**atpaf1, ATP synthase mitochondrial F1 complex assembly factor 1, Danio rerio [Q1L987]**

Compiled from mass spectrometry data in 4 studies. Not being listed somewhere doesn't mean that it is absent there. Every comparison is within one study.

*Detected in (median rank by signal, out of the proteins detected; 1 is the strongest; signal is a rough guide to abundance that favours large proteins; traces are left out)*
  ventricle; rank 1500 of 5000 (1 study)
  atrium; rank 1800 of 5300 (1 study)
  sperm; rank 2700 of 4700 (1 study)
  larval trunk; rank 3700 of 5700 (1 study)
  PAC2 cells; rank 4200 of 6400 (1 study)

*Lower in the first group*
  day 28 (late stationary phase) vs day 4 (early exponential phase) — zebrafish PAC2 embryonic cell line cultured cells — 1.7× (n=3)
  day 18 (early stationary phase) vs day 7 (mid-exponential phase) — zebrafish PAC2 embryonic cell line cultured cells — 2.1× (n=3)